**GLYMA_08G115800 14-3-3 domain-containing protein in Glycine max [A0A0R4J3S4]**

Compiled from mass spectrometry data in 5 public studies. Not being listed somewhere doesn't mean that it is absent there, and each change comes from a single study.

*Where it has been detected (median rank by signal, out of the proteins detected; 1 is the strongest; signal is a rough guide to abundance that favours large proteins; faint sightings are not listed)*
• leaf: rank 600 of 7200 (1 study)
• radicle: rank 1000 of 3100 (1 study)
• miso (microbial community with Glycine max): rank 810 of 1200 (1 study)
• root: rank 2200 of 5500 (1 study)

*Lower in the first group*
• leaves of soybean plants (Glycine max) | Tetranychus urticae infestation (21 days) vs not infested | quantified only in control 21 days (n=3)